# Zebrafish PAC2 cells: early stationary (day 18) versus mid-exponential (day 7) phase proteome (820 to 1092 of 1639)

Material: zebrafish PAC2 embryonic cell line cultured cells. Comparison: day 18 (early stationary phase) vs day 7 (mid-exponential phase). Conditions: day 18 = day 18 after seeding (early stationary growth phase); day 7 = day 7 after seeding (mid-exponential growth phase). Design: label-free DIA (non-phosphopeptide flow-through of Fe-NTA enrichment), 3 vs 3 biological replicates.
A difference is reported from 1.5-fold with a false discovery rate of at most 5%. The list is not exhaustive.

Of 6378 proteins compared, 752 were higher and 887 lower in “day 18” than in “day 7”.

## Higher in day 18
{"Symbol": "stat1b", "Protein name": "Signal transducer and activator of transcription", "Factor": "1.8x"}
{"Symbol": "si:ch211-183d21.1", "Protein name": "Si:ch211-183d21.1", "Factor": "1.8x"}
{"Symbol": "ranbp9", "Protein name": "Ran-binding protein 9", "Factor": "1.8x"}
{"Symbol": "wu:fk11h08", "Protein name": "Uncharacterized protein isoform X5", "Factor": "1.8x"}
{"Symbol": "fmnl2a", "Protein name": "Formin-like protein 2 isoform X5", "Factor": "1.8x"}
{"Symbol": "ssrp1b", "Protein name": "FACT complex subunit SSRP1", "Factor": "1.8x"}
{"Symbol": "eogt", "Protein name": "EGF domain-specific O-linked N-acetylglucosamine transferase", "Factor": "1.8x"}
{"Symbol": "A0A8M2BJF5", "Protein name": "", "Factor": "1.8x"}
{"Symbol": "LOC100001114", "Protein name": "Microtubule-associated protein", "Factor": "1.8x"}
{"Symbol": "fahd2a", "Protein name": "Fumarylacetoacetate hydrolase domain-containing protein 2A", "Factor": "1.8x"}
{"Symbol": "etfdh", "Protein name": "Electron transfer flavoprotein-ubiquinone oxidoreductase", "Factor": "1.8x"}
{"Symbol": "cpped1", "Protein name": "Serine/threonine-protein phosphatase CPPED1", "Factor": "1.8x"}
{"Symbol": "ehd2b", "Protein name": "EH domain-containing protein 2b", "Factor": "1.8x"}
{"Symbol": "mapk1", "Protein name": "Mitogen-activated protein kinase", "Factor": "1.8x"}
{"Symbol": "ampd2a", "Protein name": "AMP deaminase", "Factor": "1.8x"}
{"Symbol": "spina", "Protein name": "Spindlin-1", "Factor": "1.8x"}
{"Symbol": "pgrmc2", "Protein name": "Membrane-associated progesterone receptor component 2", "Factor": "1.8x"}
{"Symbol": "LOC103908669", "Protein name": "Uncharacterized protein isoform X1", "Factor": "1.8x"}
{"Symbol": "coro7", "Protein name": "Coronin", "Factor": "1.8x"}
{"Symbol": "appl2", "Protein name": "DCC-interacting protein 13-beta", "Factor": "1.8x"}
{"Symbol": "A0A8M9QD95", "Protein name": "", "Factor": "1.8x"}
{"Symbol": "calr3a", "Protein name": "Calreticulin", "Factor": "1.8x"}
{"Symbol": "gnai3", "Protein name": "Adenylate cyclase-inhibiting G alpha protein", "Factor": "1.8x"}
{"Symbol": "pargl", "Protein name": "poly(ADP-ribose) glycohydrolase", "Factor": "1.8x"}
{"Symbol": "rnf123", "Protein name": "E3 ubiquitin-protein ligase RNF123", "Factor": "1.8x"}
{"Symbol": "serpinb1l1", "Protein name": "Leukocyte elastase inhibitor", "Factor": "1.8x"}
{"Symbol": "stat5b", "Protein name": "Signal transducer and activator of transcription", "Factor": "1.8x"}
{"Symbol": "dhdh", "Protein name": "Trans-1,2-dihydrobenzene-1,2-diol dehydrogenase", "Factor": "1.8x"}
{"Symbol": "pnpla7b", "Protein name": "lysophospholipase", "Factor": "1.8x"}
{"Symbol": "srsf1b", "Protein name": "Serine/arginine-rich splicing factor 1B", "Factor": "1.8x"}
{"Symbol": "mcama", "Protein name": "Cell surface glycoprotein MUC18 isoform X2", "Factor": "1.8x"}
{"Symbol": "nrp2a", "Protein name": "Neuropilin", "Factor": "1.8x"}
{"Symbol": "kidins220b", "Protein name": "Kinase D-interacting substrate of 220 kDa B", "Factor": "1.8x"}
{"Symbol": "casp3a", "Protein name": "Caspase-3", "Factor": "1.8x"}
{"Symbol": "cyb5d2", "Protein name": "Neuferricin", "Factor": "1.8x"}
{"Symbol": "A0A8M9PGZ4", "Protein name": "", "Factor": "1.8x"}
{"Symbol": "A0A8M1RTL2", "Protein name": "", "Factor": "1.8x"}
{"Symbol": "dhrs1", "Protein name": "Dehydrogenase/reductase (SDR family) member 1", "Factor": "1.8x"}
{"Symbol": "ddt", "Protein name": "D-dopachrome decarboxylase", "Factor": "1.8x"}
{"Symbol": "ewsr1a", "Protein name": "EWS RNA-binding protein 1a", "Factor": "1.8x"}
{"Symbol": "zgc:153675", "Protein name": "Uncharacterized protein isoform X1", "Factor": "1.8x"}
{"Symbol": "ecm1b", "Protein name": "Extracellular matrix protein 1b", "Factor": "1.8x"}
{"Symbol": "rps6ka4", "Protein name": "Ribosomal protein S6 kinase", "Factor": "1.8x"}
{"Symbol": "fuca1.2", "Protein name": "Alpha-L-fucosidase", "Factor": "1.8x"}
{"Symbol": "arid1b", "Protein name": "AT-rich interactive domain 1B (SWI1-like)", "Factor": "1.8x"}
{"Symbol": "tsku", "Protein name": "Tsukushi", "Factor": "1.8x"}
{"Symbol": "txndc5", "Protein name": "Thioredoxin domain-containing protein 5", "Factor": "1.8x"}
{"Symbol": "rrbp1b", "Protein name": "Ribosome-binding protein 1b", "Factor": "1.8x"}
{"Symbol": "ralgps2", "Protein name": "Ral-A exchange factor RalGPS2", "Factor": "1.8x"}
{"Symbol": "dock1", "Protein name": "Dedicator of cytokinesis 1", "Factor": "1.8x"}
{"Symbol": "pafah1b2", "Protein name": "Platelet-activating factor acetylhydrolase IB subunit alpha2", "Factor": "1.8x"}
{"Symbol": "ugt5c1", "Protein name": "UDP-glucuronosyltransferase", "Factor": "1.8x"}
{"Symbol": "dysf", "Protein name": "Dysferlin", "Factor": "1.8x"}
{"Symbol": "LOC100002591", "Protein name": "GTPase IMAP family member 9", "Factor": "1.8x"}
{"Symbol": "hdac4", "Protein name": "Histone deacetylase", "Factor": "1.8x"}
{"Symbol": "gpsm1b", "Protein name": "AGS3", "Factor": "1.8x"}
{"Symbol": "unc93b1", "Protein name": "Protein unc-93 homolog B1", "Factor": "1.8x"}
{"Symbol": "adpgk2", "Protein name": "ADP-dependent glucokinase", "Factor": "1.8x"}
{"Symbol": "ssuh2.2", "Protein name": "Ssu-2 homolog, tandem duplicate 2", "Factor": "1.8x"}
{"Symbol": "itgb3b", "Protein name": "Integrin beta", "Factor": "1.8x"}
{"Symbol": "erlec1", "Protein name": "Endoplasmic reticulum lectin", "Factor": "1.8x"}
{"Symbol": "dip2bb", "Protein name": "Disco-interacting protein 2 homolog B-A isoform X5", "Factor": "1.8x"}
{"Symbol": "tanc1a", "Protein name": "Protein TANC1 isoform X2", "Factor": "1.8x"}
{"Symbol": "map1lc3b", "Protein name": "Map1lc3b protein", "Factor": "1.8x"}
{"Symbol": "aldob", "Protein name": "Fructose-bisphosphate aldolase B", "Factor": "1.8x"}
{"Symbol": "wdr37", "Protein name": "WD repeat-containing protein 37", "Factor": "1.8x"}
{"Symbol": "gss", "Protein name": "Glutathione synthetase", "Factor": "1.8x"}
{"Symbol": "pgls", "Protein name": "6-phosphogluconolactonase", "Factor": "1.7x"}
{"Symbol": "pdpr", "Protein name": "Pyruvate dehydrogenase phosphatase regulatory subunit, mitochondrial", "Factor": "1.7x"}
{"Symbol": "ugt5b1", "Protein name": "UDP glucuronosyltransferase 5 family polypeptide b1", "Factor": "1.7x"}
{"Symbol": "si:ch211-74m13.1", "Protein name": "Intercellular adhesion molecule 1 isoform X2", "Factor": "1.7x"}
{"Symbol": "fam114a1", "Protein name": "Fam114a1 protein", "Factor": "1.7x"}
{"Symbol": "epb41l3b", "Protein name": "Band 4.1-like protein 3b", "Factor": "1.7x"}
{"Symbol": "coasy", "Protein name": "Bifunctional coenzyme A synthase", "Factor": "1.7x"}
{"Symbol": "ifi44f3", "Protein name": "Interferon-induced protein 44-like isoform X1", "Factor": "1.7x"}
{"Symbol": "sept4b", "Protein name": "Septin", "Factor": "1.7x"}
{"Symbol": "A0A8M1RN75", "Protein name": "", "Factor": "1.7x"}
{"Symbol": "trim69", "Protein name": "E3 ubiquitin-protein ligase TRIM69 isoform X3", "Factor": "1.7x"}
{"Symbol": "gstm.1", "Protein name": "glutathione transferase", "Factor": "1.7x"}
{"Symbol": "tmem263", "Protein name": "Transmembrane protein 263", "Factor": "1.7x"}
{"Symbol": "zgc:171679", "Protein name": "Neoverrucotoxin subunit alpha", "Factor": "1.7x"}
{"Symbol": "h1-0", "Protein name": "H1.0 linker histone", "Factor": "1.7x"}
{"Symbol": "mob1ba", "Protein name": "MOB kinase activator 1Ba", "Factor": "1.7x"}
{"Symbol": "sim1a", "Protein name": "Single-minded homolog 1-A", "Factor": "1.7x"}
{"Symbol": "pcxa", "Protein name": "Pyruvate carboxylase", "Factor": "1.7x"}
{"Symbol": "calr", "Protein name": "Calreticulin", "Factor": "1.7x"}
{"Symbol": "plbd2", "Protein name": "Phospholipase B-like", "Factor": "1.7x"}
{"Symbol": "lima1a", "Protein name": "Cytoskeleton-associated LIM domain protein", "Factor": "1.7x"}
{"Symbol": "me3", "Protein name": "Malic enzyme", "Factor": "1.7x"}
{"Symbol": "tns2a", "Protein name": "Tensin-2 isoform X3", "Factor": "1.7x"}
{"Symbol": "acadl", "Protein name": "Long-chain specific acyl-CoA dehydrogenase, mitochondrial", "Factor": "1.7x"}
{"Symbol": "nt5c2a", "Protein name": "Cytosolic purine 5'-nucleotidase", "Factor": "1.7x"}
{"Symbol": "A0A8M9PCY4", "Protein name": "", "Factor": "1.7x"}
{"Symbol": "gsto2", "Protein name": "Glutathione S-transferase omega", "Factor": "1.7x"}
{"Symbol": "golim4a", "Protein name": "Golgi integral membrane protein 4a", "Factor": "1.7x"}
{"Symbol": "dse", "Protein name": "Dermatan sulfate epimerase", "Factor": "1.7x"}
{"Symbol": "lpp", "Protein name": "LIM domain containing preferred translocation partner in lipoma", "Factor": "1.7x"}
{"Symbol": "LOC563710", "Protein name": "Leucine-rich repeat transmembrane neuronal protein 4", "Factor": "1.7x"}
{"Symbol": "slc25a24", "Protein name": "Mitochondrial adenyl nucleotide antiporter SLC25A24", "Factor": "1.7x"}
{"Symbol": "add1", "Protein name": "Alpha-adducin", "Factor": "1.7x"}
{"Symbol": "cacna2d1a", "Protein name": "Voltage-dependent calcium channel subunit alpha-2/delta-1a isoform X4", "Factor": "1.7x"}
{"Symbol": "cdc42ep4b", "Protein name": "CDC42 effector protein (Rho GTPase-binding) 4b", "Factor": "1.7x"}
{"Symbol": "wdfy1", "Protein name": "WD repeat and FYVE domain-containing 1", "Factor": "1.7x"}
{"Symbol": "asah1b", "Protein name": "Acid ceramidase", "Factor": "1.7x"}
{"Symbol": "A0A8M9PLB0", "Protein name": "", "Factor": "1.7x"}
{"Symbol": "A0A8M9PC51", "Protein name": "", "Factor": "1.7x"}
{"Symbol": "agpat3", "Protein name": "1-acyl-sn-glycerol-3-phosphate acyltransferase gamma", "Factor": "1.7x"}
{"Symbol": "wdr62", "Protein name": "WD repeat domain 62", "Factor": "1.7x"}
{"Symbol": "ano10b", "Protein name": "Anoctamin", "Factor": "1.7x"}
{"Symbol": "vapal", "Protein name": "Vesicle-associated membrane protein-associated protein A", "Factor": "1.7x"}
{"Symbol": "unm_hu7910", "Protein name": "Aspartyl/asparaginyl beta-hydroxylase isoform X3", "Factor": "1.7x"}
{"Symbol": "cyp46a1.2", "Protein name": "Cholesterol 24-hydroxylase", "Factor": "1.7x"}
{"Symbol": "coq6", "Protein name": "Ubiquinone biosynthesis monooxygenase COQ6, mitochondrial", "Factor": "1.7x"}
{"Symbol": "cobll1b", "Protein name": "Cordon-bleu protein-like 1b isoform X4", "Factor": "1.7x"}
{"Symbol": "fyco1a", "Protein name": "FYVE and coiled-coil domain-containing protein 1", "Factor": "1.7x"}
{"Symbol": "prkacab", "Protein name": "cAMP-dependent protein kinase", "Factor": "1.7x"}
{"Symbol": "kdsr", "Protein name": "3-dehydrosphinganine reductase", "Factor": "1.7x"}
{"Symbol": "arhgef6", "Protein name": "Rho guanine nucleotide exchange factor 6 isoform X2", "Factor": "1.7x"}
{"Symbol": "enpp1", "Protein name": "Ectonucleotide pyrophosphatase/phosphodiesterase family member 1 isoform X2", "Factor": "1.7x"}
{"Symbol": "A0A8M6Z1V2", "Protein name": "", "Factor": "1.7x"}
{"Symbol": "itsn1", "Protein name": "Intersectin-1", "Factor": "1.7x"}
{"Symbol": "fam171a1", "Protein name": "Protein FAM171A1 isoform X1", "Factor": "1.7x"}
{"Symbol": "poglut1", "Protein name": "Protein O-glucosyltransferase 1 isoform X1", "Factor": "1.7x"}
{"Symbol": "rbfox1", "Protein name": "RNA binding protein fox-1 homolog 1", "Factor": "1.7x"}
{"Symbol": "eci1", "Protein name": "Enoyl-CoA delta isomerase 1, mitochondrial", "Factor": "1.7x"}
{"Symbol": "npm1b", "Protein name": "Nucleophosmin", "Factor": "1.7x"}
{"Symbol": "abi2b", "Protein name": "Abl interactor 2b isoform X2", "Factor": "1.7x"}
{"Symbol": "veph", "Protein name": "Ventricular zone-expressed PH domain-containing protein", "Factor": "1.7x"}
{"Symbol": "A0A8M2BL86", "Protein name": "", "Factor": "1.7x"}
{"Symbol": "nat8", "Protein name": "Probable N-acetyltransferase camello", "Factor": "1.7x"}
{"Symbol": "rbsn", "Protein name": "Rabenosyn-5", "Factor": "1.7x"}
{"Symbol": "nfic", "Protein name": "Nuclear factor 1", "Factor": "1.7x"}
{"Symbol": "golm2", "Protein name": "Protein GOLM2", "Factor": "1.7x"}
{"Symbol": "marveld1", "Protein name": "MARVEL domain-containing protein 1", "Factor": "1.7x"}
{"Symbol": "plod1a", "Protein name": "Procollagen-lysine,2-oxoglutarate 5-dioxygenase 1", "Factor": "1.7x"}
{"Symbol": "zyx", "Protein name": "Zyxin", "Factor": "1.7x"}

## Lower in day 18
{"Symbol": "rbm19", "Protein": "Probable RNA-binding protein 19", "Factor": "2x"}
{"Symbol": "slc4a7", "Protein": "Anion exchange protein", "Factor": "2x"}
{"Symbol": "septin5a", "Protein": "Septin", "Factor": "2x"}
{"Symbol": "sec23b", "Protein": "Protein transport protein SEC23", "Factor": "2x"}
{"Symbol": "utp18", "Protein": "U3 small nucleolar RNA-associated protein 18 homolog", "Factor": "2x"}
{"Symbol": "afap1l2", "Protein": "Actin filament-associated protein 1-like 2", "Factor": "2x"}
{"Symbol": "tsr2", "Protein": "Pre-rRNA-processing protein TSR2 homolog", "Factor": "2x"}
{"Symbol": "rif1", "Protein": "Telomere-associated protein RIF1 isoform X2", "Factor": "2x"}
{"Symbol": "pfdn5", "Protein": "Prefoldin subunit 5", "Factor": "2x"}
{"Symbol": "dnmt3ba", "Protein": "DNA (cytosine-5-)-methyltransferase", "Factor": "2x"}
{"Symbol": "fastkd2", "Protein": "FAST kinase domain-containing protein 2, mitochondrial", "Factor": "2x"}
{"Symbol": "ptprea", "Protein": "Receptor-type tyrosine-protein phosphatase epsilon", "Factor": "2x"}
{"Symbol": "ddx55", "Protein": "ATP-dependent RNA helicase DDX55", "Factor": "2x"}
{"Symbol": "eef1akmt2", "Protein": "EEF1A lysine methyltransferase 2", "Factor": "2x"}
{"Symbol": "ascc1", "Protein": "Activating signal cointegrator 1 complex subunit 1", "Factor": "2x"}
{"Symbol": "pex3", "Protein": "Peroxisomal biogenesis factor 3", "Factor": "2x"}
{"Symbol": "eef2l2", "Protein": "Elongation factor 2", "Factor": "2x"}
{"Symbol": "noc4l", "Protein": "Nucleolar complex protein 4 homolog", "Factor": "2x"}
{"Symbol": "si:ch211-191i18.4", "Protein": "Si:ch211-191i18.4", "Factor": "2x"}
{"Symbol": "myo1ea", "Protein": "Osteoclast-stimulating factor 1", "Factor": "2x"}
{"Symbol": "ptcd1", "Protein": "Pentatricopeptide repeat domain 1", "Factor": "2x"}
{"Symbol": "naprt", "Protein": "Nicotinate phosphoribosyltransferase", "Factor": "2x"}
{"Symbol": "mettl2a", "Protein": "tRNA N(3)-cytidine methyltransferase METTL2", "Factor": "2x"}
{"Symbol": "ddx10", "Protein": "ATP-dependent RNA helicase", "Factor": "2x"}
{"Symbol": "dhx37", "Protein": "Activating signal cointegrator 1 complex subunit 3", "Factor": "2x"}
{"Symbol": "ddx18", "Protein": "ATP-dependent RNA helicase", "Factor": "2x"}
{"Symbol": "utp6", "Protein": "U3 small nucleolar RNA-associated protein 6 homolog", "Factor": "2x"}
{"Symbol": "prxl2b", "Protein": "Prostamide/prostaglandin F synthase", "Factor": "2x"}
{"Symbol": "ndc1", "Protein": "Nucleoporin NDC1", "Factor": "2x"}
{"Symbol": "cacybp", "Protein": "Calcyclin-binding protein", "Factor": "2x"}
{"Symbol": "uap1", "Protein": "UDP-N-acetylhexosamine pyrophosphorylase", "Factor": "2x"}
{"Symbol": "myo1d", "Protein": "Unconventional myosin-Id", "Factor": "2x"}
{"Symbol": "uri1", "Protein": "Protein phosphatase 1 regulatory subunit 19", "Factor": "1.9x"}
{"Symbol": "tfb2m", "Protein": "rRNA adenine N(6)-methyltransferase", "Factor": "1.9x"}
{"Symbol": "pdap1a", "Protein": "Pdgfa-associated protein 1a", "Factor": "1.9x"}
{"Symbol": "ercc4", "Protein": "DNA repair endonuclease XPF", "Factor": "1.9x"}
{"Symbol": "g3bp1", "Protein": "Ras GTPase-activating protein-binding protein 1 isoform X1", "Factor": "1.9x"}
{"Symbol": "mfn2", "Protein": "Mitofusin-2", "Factor": "1.9x"}
{"Symbol": "ddx5", "Protein": "RNA helicase", "Factor": "1.9x"}
{"Symbol": "acox1", "Protein": "Acyl-coenzyme A oxidase", "Factor": "1.9x"}
{"Symbol": "riok2", "Protein": "Serine/threonine-protein kinase RIO2", "Factor": "1.9x"}
{"Symbol": "hmga2", "Protein": "High mobility group AT-hook 2", "Factor": "1.9x"}
{"Symbol": "hat1", "Protein": "Histone acetyltransferase type B catalytic subunit", "Factor": "1.9x"}
{"Symbol": "pwp2h", "Protein": "PWP2 periodic tryptophan protein homolog (Yeast)", "Factor": "1.9x"}
{"Symbol": "gimap4", "Protein": "GTPase IMAP family member 4", "Factor": "1.9x"}
{"Symbol": "agps", "Protein": "Alkylglycerone-phosphate synthase", "Factor": "1.9x"}
{"Symbol": "slc3a2b", "Protein": "Solute carrier family 3 member 2b", "Factor": "1.9x"}
{"Symbol": "A0A8M6Z0K9", "Protein": "", "Factor": "1.9x"}
{"Symbol": "mbd2", "Protein": "Mbd2 protein", "Factor": "1.9x"}
{"Symbol": "noc2l", "Protein": "Nucleolar complex protein 2 homolog isoform X1", "Factor": "1.9x"}
{"Symbol": "esrra", "Protein": "Steroid hormone receptor ERR1 isoform X1", "Factor": "1.9x"}
{"Symbol": "nip7", "Protein": "60S ribosome subunit biogenesis protein NIP7 homolog", "Factor": "1.9x"}
{"Symbol": "papss1", "Protein": "3'-phosphoadenosine 5'-phosphosulfate synthase 1", "Factor": "1.9x"}
{"Symbol": "spats2", "Protein": "Spermatogenesis-associated serine-rich protein 2", "Factor": "1.9x"}
{"Symbol": "wdr12", "Protein": "Ribosome biogenesis protein wdr12", "Factor": "1.9x"}
{"Symbol": "mrps30", "Protein": "39S ribosomal protein S30, mitochondrial", "Factor": "1.9x"}
{"Symbol": "nufip1", "Protein": "Nuclear fragile X mental retardation-interacting protein 1", "Factor": "1.9x"}
{"Symbol": "tubb6", "Protein": "Tubulin beta chain", "Factor": "1.9x"}
{"Symbol": "ext1b", "Protein": "Exostosin-1b", "Factor": "1.9x"}
{"Symbol": "pak1ip1", "Protein": "p21-activated protein kinase-interacting protein 1-like", "Factor": "1.9x"}
{"Symbol": "prpf18", "Protein": "Pre-mRNA-splicing factor 18", "Factor": "1.9x"}
{"Symbol": "ddx56", "Protein": "Probable ATP-dependent RNA helicase DDX56", "Factor": "1.9x"}
{"Symbol": "sap30bp", "Protein": "SAP30-binding protein", "Factor": "1.9x"}
{"Symbol": "slc4a11", "Protein": "Solute carrier family 4 member 11", "Factor": "1.9x"}
{"Symbol": "ipo4", "Protein": "Importin-4", "Factor": "1.9x"}
{"Symbol": "nol11", "Protein": "Nucleolar protein 11-like", "Factor": "1.9x"}
{"Symbol": "nvl", "Protein": "Nuclear VCP-like", "Factor": "1.9x"}
{"Symbol": "fstb", "Protein": "Follistatin b isoform 2 precursor", "Factor": "1.9x"}
{"Symbol": "scyl3", "Protein": "Protein-associating with the carboxyl-terminal domain of ezrin", "Factor": "1.9x"}
{"Symbol": "grsf1", "Protein": "G-rich RNA sequence-binding factor 1", "Factor": "1.9x"}
{"Symbol": "hspa9", "Protein": "Stress-70 protein, mitochondrial", "Factor": "1.9x"}
{"Symbol": "ralab", "Protein": "small monomeric GTPase", "Factor": "1.9x"}
{"Symbol": "nop14", "Protein": "Nop14-like", "Factor": "1.9x"}
{"Symbol": "smurf2", "Protein": "E3 ubiquitin-protein ligase SMURF2", "Factor": "1.9x"}
{"Symbol": "pcid2", "Protein": "PCI domain-containing protein 2", "Factor": "1.9x"}
{"Symbol": "fasn", "Protein": "Fatty acid synthase", "Factor": "1.9x"}
{"Symbol": "orc3", "Protein": "Origin recognition complex subunit 3", "Factor": "1.9x"}
{"Symbol": "dhx34", "Protein": "DEAH (Asp-Glu-Ala-His) box polypeptide 34", "Factor": "1.9x"}
{"Symbol": "psmd9", "Protein": "26S proteasome non-ATPase regulatory subunit 9", "Factor": "1.9x"}
{"Symbol": "ccdc25", "Protein": "Coiled-coil domain-containing protein 25", "Factor": "1.9x"}
{"Symbol": "nolc1", "Protein": "Nucleolar and coiled-body phosphoprotein 1", "Factor": "1.9x"}
{"Symbol": "trio", "Protein": "Triple functional domain protein", "Factor": "1.9x"}
{"Symbol": "tma16", "Protein": "Translation machinery-associated protein 16", "Factor": "1.9x"}
{"Symbol": "rbbp4", "Protein": "Histone-binding protein RBBP4", "Factor": "1.9x"}
{"Symbol": "gnpnat1", "Protein": "Glucosamine 6-phosphate N-acetyltransferase", "Factor": "1.9x"}
{"Symbol": "hmces", "Protein": "Abasic site processing protein HMCES", "Factor": "1.9x"}
{"Symbol": "lrpprc", "Protein": "Leucine-rich PPR motif-containing protein, mitochondrial", "Factor": "1.9x"}
{"Symbol": "usp16", "Protein": "Ubiquitin carboxyl-terminal hydrolase 16", "Factor": "1.9x"}
{"Symbol": "nudt2", "Protein": "Bis(5'-nucleosyl)-tetraphosphatase [asymmetrical]", "Factor": "1.9x"}
{"Symbol": "mrps18a", "Protein": "Large ribosomal subunit protein mL66", "Factor": "1.9x"}
{"Symbol": "wdr43", "Protein": "KIAA0007-like protein", "Factor": "1.9x"}
{"Symbol": "bub1ba", "Protein": "Mitotic checkpoint serine/threonine-protein kinase BUB1 beta isoform X2", "Factor": "1.9x"}
{"Symbol": "mrps26", "Protein": "Small ribosomal subunit protein mS26", "Factor": "1.9x"}
{"Symbol": "wls", "Protein": "Protein wntless homolog", "Factor": "1.9x"}
{"Symbol": "srfbp1", "Protein": "Serum response factor-binding protein 1", "Factor": "1.9x"}
{"Symbol": "mrpl19", "Protein": "Large ribosomal subunit protein bL19m", "Factor": "1.8x"}
{"Symbol": "cebpz", "Protein": "CCAAT/enhancer-binding protein zeta", "Factor": "1.8x"}
{"Symbol": "A0A8M9P989", "Protein": "", "Factor": "1.8x"}
{"Symbol": "ero1a", "Protein": "ERO1-like protein alpha", "Factor": "1.8x"}
{"Symbol": "atxn10", "Protein": "Ataxin-10", "Factor": "1.8x"}
{"Symbol": "tnpo2a", "Protein": "Transportin 2 (Importin 3, Karyopherin beta 2b)", "Factor": "1.8x"}
{"Symbol": "eif4g2b", "Protein": "Eukaryotic translation initiation factor 4 gamma 2", "Factor": "1.8x"}
{"Symbol": "rab27a", "Protein": "small monomeric GTPase", "Factor": "1.8x"}
{"Symbol": "gmfb", "Protein": "Glia maturation factor", "Factor": "1.8x"}
{"Symbol": "slirp", "Protein": "SRA stem-loop-interacting RNA-binding protein", "Factor": "1.8x"}
{"Symbol": "nfatc1", "Protein": "Nuclear factor of activated T-cells calcineurin-dependent 1", "Factor": "1.8x"}
{"Symbol": "mvk", "Protein": "Mevalonate kinase", "Factor": "1.8x"}
{"Symbol": "lsp1b", "Protein": "Lymphocyte specific protein 1 b isoform 1", "Factor": "1.8x"}
{"Symbol": "slc25a17l", "Protein": "Peroxisomal membrane protein PMP34", "Factor": "1.8x"}
{"Symbol": "mrps27", "Protein": "Small ribosomal subunit protein mS27", "Factor": "1.8x"}
{"Symbol": "ikbkg", "Protein": "NF-kappa-B essential modulator", "Factor": "1.8x"}
{"Symbol": "setdb1a", "Protein": "Histone-lysine N-methyltransferase SETDB1-A", "Factor": "1.8x"}
{"Symbol": "dcaf13", "Protein": "DDB1- and CUL4-associated factor 13", "Factor": "1.8x"}
{"Symbol": "dnaaf10", "Protein": "Dynein axonemal assembly factor 10", "Factor": "1.8x"}
{"Symbol": "ssu72", "Protein": "RNA polymerase II subunit A C-terminal domain phosphatase SSU72", "Factor": "1.8x"}
{"Symbol": "rfc1", "Protein": "Replication factor C subunit 1", "Factor": "1.8x"}
{"Symbol": "slc1a5", "Protein": "Amino acid transporter", "Factor": "1.8x"}
{"Symbol": "A0A8M9PEF7", "Protein": "", "Factor": "1.8x"}
{"Symbol": "igfbp3", "Protein": "Insulin-like growth factor-binding protein 3", "Factor": "1.8x"}
{"Symbol": "afg3l1", "Protein": "Mitochondrial inner membrane m-AAA protease component AFG3L1", "Factor": "1.8x"}
{"Symbol": "polr2i", "Protein": "DNA-directed RNA polymerase subunit", "Factor": "1.8x"}
{"Symbol": "dnajc1", "Protein": "DnaJ homolog subfamily C member 1", "Factor": "1.8x"}
{"Symbol": "pwp1", "Protein": "Periodic tryptophan protein 1 homolog", "Factor": "1.8x"}
{"Symbol": "yod1", "Protein": "Ubiquitin thioesterase OTU1", "Factor": "1.8x"}
{"Symbol": "leo1", "Protein": "RNA polymerase-associated protein LEO1", "Factor": "1.8x"}
{"Symbol": "rpusd4", "Protein": "Pseudouridylate synthase RPUSD4, mitochondrial", "Factor": "1.8x"}
{"Symbol": "trmt1", "Protein": "tRNA (guanine(26)-N(2))-dimethyltransferase", "Factor": "1.8x"}
{"Symbol": "aatf", "Protein": "Apoptosis-antagonizing transcription factor", "Factor": "1.8x"}
{"Symbol": "mrpl45", "Protein": "Large ribosomal subunit protein mL45", "Factor": "1.8x"}
{"Symbol": "A0A8M3B539", "Protein": "", "Factor": "1.8x"}
{"Symbol": "slc25a32b", "Protein": "Solute carrier family 25 member 32", "Factor": "1.8x"}
{"Symbol": "pxna", "Protein": "Paxillin", "Factor": "1.8x"}
{"Symbol": "orc4", "Protein": "Origin recognition complex subunit 4", "Factor": "1.8x"}
{"Symbol": "dnttip2", "Protein": "Deoxynucleotidyltransferase terminal-interacting protein 2", "Factor": "1.8x"}
{"Symbol": "aplp2", "Protein": "Amyloid beta (A4) precursor-like protein 2", "Factor": "1.8x"}
{"Symbol": "heatr1", "Protein": "HEAT repeat-containing protein 1", "Factor": "1.8x"}
{"Symbol": "pus7", "Protein": "Pseudouridylate synthase 7 homolog", "Factor": "1.8x"}